PIP 34:1

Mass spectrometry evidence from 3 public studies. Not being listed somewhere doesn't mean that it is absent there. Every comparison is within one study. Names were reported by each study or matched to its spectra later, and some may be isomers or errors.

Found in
A549-ACE2 cells (Homo sapiens) — 1 study
brain (Mus musculus) — 1 study
colon (Mus musculus) — 1 study
heart (Mus musculus) — 1 study
kidney (Mus musculus) — 1 study
liver (Mus musculus) — 1 study
lung (Mus musculus) — 1 study
pancreas (Mus musculus) — 1 study
skeletal muscle (Mus musculus) — 1 study
small intestine (Mus musculus) — 1 study
spleen (Mus musculus) — 1 study
stomach (Mus musculus) — 1 study
testis (Mus musculus) — 1 study
white adipose tissue (Mus musculus) — 1 study
embryonic fibroblasts (Mus musculus) — 1 study
cerebral cortex (Mus musculus) — 1 study

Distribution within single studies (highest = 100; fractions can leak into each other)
Mus musculus: brain 100, stomach 44, kidney 22, lung 21, down to heart 7

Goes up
embryonic brain cortex of C57BL/6N mice | Mboat7 knockout vs heterozygous, at E11.5 | 5.3× (n=3)
embryonic brain cortex of C57BL/6N mice | Mboat7 knockout vs heterozygous, at E12.5 | 7.7× (n=3)
embryonic brain cortex of C57BL/6N mice | neural-specific (Sox1-Cre) Mboat7 knockout vs Sox1-Cre heterozygous, at E12.5 | 6.3× (n=4)
embryonic brain cortex of C57BL/6N mice | Mboat7 knockout vs heterozygous, at E13.5 | 8.3× (n=6); this study has 2 more such comparisons
immortalized mouse embryonic fibroblasts | LPIAT1 knockout vs wild type | 2.5× (n=8)

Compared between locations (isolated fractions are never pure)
Mus musculus | liver vs brain | 8.5× lower (n=3)